**LGMN (Legumain), Gallus gallus [E1C958]**

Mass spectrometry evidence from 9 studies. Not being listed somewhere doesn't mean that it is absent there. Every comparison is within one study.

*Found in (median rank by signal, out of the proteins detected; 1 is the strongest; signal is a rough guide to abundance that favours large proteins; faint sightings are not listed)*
  liver  no. 1300 of 5300 (1 study)
  chondrogenic micromass culture  no. 1400 of 5900 (1 study)
  midbrain  no. 1500 of 5800 (1 study)
  bursa of Fabricius (Gallus gallus with Reticuloendotheliosis virus)  no. 1700 of 5600 (1 study)
  DT40 cells  no. 2100 of 5100 (2 studies, 1900 to 2200)
  embryonic fibroblasts  no. 1400 of 2300 (1 study)
  brain  no. 2500 of 6300 (1 study)

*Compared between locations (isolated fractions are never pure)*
  Gallus gallus embryo cells; migrasomes (trypsin) vs cell body: 1.5-fold lower (n=2)